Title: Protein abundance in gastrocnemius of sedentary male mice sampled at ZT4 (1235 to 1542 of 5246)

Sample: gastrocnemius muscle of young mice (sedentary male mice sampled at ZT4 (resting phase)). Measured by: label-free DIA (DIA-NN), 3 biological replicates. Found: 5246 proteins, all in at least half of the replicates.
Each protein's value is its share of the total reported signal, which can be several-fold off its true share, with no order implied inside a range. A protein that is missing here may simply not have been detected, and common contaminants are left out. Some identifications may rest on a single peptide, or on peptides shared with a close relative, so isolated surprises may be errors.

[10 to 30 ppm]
Aars1; Abcc9; Abce1; Abcf2; Acacb; Acly; Acp6; Acsl4; Actg1; Actr2; Adprhl1; Agpat2; Agpat3; Ak2; Ak3.
Akr1e2; Ano10; Anp32a; Anp32b; Anxa1; Anxa3; Anxa4; Ap1m1; Ap2b1; Apeh; Apip; Apoh; Arpc2; Arpc3; Arpc5l.
As3mt; Asl; Atad3a; Atp6v1a; Atxn10; B2m; Bag5; Bcl2l13; Birc2; Birc6; Blvra; Bpnt1; Btf3; C1qbp; Cab39.
Capg; Capn3; Cbr2; Cdnf; Cenpv; Ces1c; Cfd; Chordc1; Cisd2; Cisd3; Cltb; Cobl; Col12a1; Copa; Cops5.
Cops7a; Coro6; Cox17; Cox6a1; Cpe; Csnk2a1; Cttn; Cul3; Cyb5a; Dag1; Dcaf6; Ddx1; Ddx3x; Derl1; Diaph1.
Dnajb4; Dnajb5; Dnajc3; Dnajc7; Dnm2; Dync1i2; Dynlrb1; Edc4; Ehd4; Eif1; Eif2a; Eif2s1; Eif2s2; Eif2s3x; Eif3a.
Eif3c; Eif3d; Eif3i; Eif3k; Eif4g2; Eif5; Eml2; Ephx1; Ephx2; Erlin2; Esyt1; F2; Faf1; Fahd1; Fahd2a.
Farsa; Fbln1; Fermt2; Fga; Fgg; Fitm2; Fxn; Gcdh; Gcn1; Gcsh; Get3; Gfm2; Ggct; Gm27029; Gns.
Gps1; Gpt2; Grcc10; Grpel1; Gsr; Guf1; H1-5; H2-D1; H6pd; Hars1; Hdlbp; Hint3; Hnrnpa1; Hnrnpf; Hspa1l.
Hspa2; Hspb3; Hspbp1; Htra2; Hypk; Iars1; Ighg1; Ighm; Isoc1; Ist1; Jagn1; Kcnj11; Kdm1a; Kera; Khk.
Kif1c; Kpna1; Ktn1; L2hgdh; Lancl2; LC; Lgalsl; Lman2; Lrpap1; Lrrc59; Ltf; Maob; Mapkapk2; Mccc1; Mccc2.
Mcee; Mcu; Memo1; Metap2; Mlf1; Mlip; Mmut; Mospd1; Mrpl12; Mrpl45; Mtarc2; Mtatp6; Mtpn; Mtres1; Myl4.
Nap1l1; Napa; Nceh1; Ndufaf6; Nefh; Nefl; Nsf; Nt5dc3; Nucb1; Nudt2; Numa1; Ociad1; Pafah1b2; Pank4; Parp3.
Parvb; Pcid2; Pdcd6; Pecam1; Pgm2l1; Pmm2; Ppa2; Ppic; Ppid; Ppm1a; Ppm1b; Ppp1r14c; Preb; Prkag1; Prkca.
Prss59; Prxl2a; Psma1; Psma3; Psmd9; Ptges2; Ptpa; Ptrhd1; Pyurf; Rab14; Rad23a; Rad23b; Rala; Raly; Rap1a.
Rbm3; Rfk; Rnf123; Rpl9; Rps15; RtcA; Rtcb; Rtn4ip1; RTRAF; S100a1; Saraf; Sars2; Sccpdh; Scp2; Sec22b.
Sec23a; Selenot; Septin7; Septin8; Septin9; Serpinb1a; Serpinb9; Serpinc1; Setd7; Sfpq; Sgcb; Shmt2; Sirt2; Skic8; Slc25a42.
Slc2a4; Slc41a3; Slc4a1; Slirp; Smtnl1; Smyd2; Snx3; Spryd4; Sra1; Srp68; Srpra; Srrm2; Srsf2; Sspn; Ssr1.
Ssr4; Stat5b; Stoml2; Strn3; Stt3a; Sugt1; Svs4; Svs5; Tagln2; Tardbp; Tfam; Tgfbi; Thbs4; Thnsl2; Thop1.
Tkt; Tln1; Tmed9; Tmem143; Tmem33; Tmt1a; Tmx4; Tollip; Tpm4; Tpr; Uba6; Ube2b; Ubl5; Ubxn1; Uchl1.
Uchl5; Ufd1; Vamp7; Vkorc1l1; Vps29; Wbp2; Wnk1; Xpnpep1.